ASAH1, Uncharacterized protein, Callithrix jacchus [A0A2R8PJD0]

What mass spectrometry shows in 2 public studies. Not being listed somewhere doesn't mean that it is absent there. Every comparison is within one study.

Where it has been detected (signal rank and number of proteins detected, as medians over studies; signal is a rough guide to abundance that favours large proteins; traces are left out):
testicular peritubular cells — rank 970 of 2200 (1 study)
testis — rank 1400 of 2500 (1 study)

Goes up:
bleomycin (25 µg/ml, 24 h, analysed after 10 days) vs DMSO vehicle — immortalized marmoset testicular peritubular cells (iMKTPC) in culture — 1.9-fold (n=4)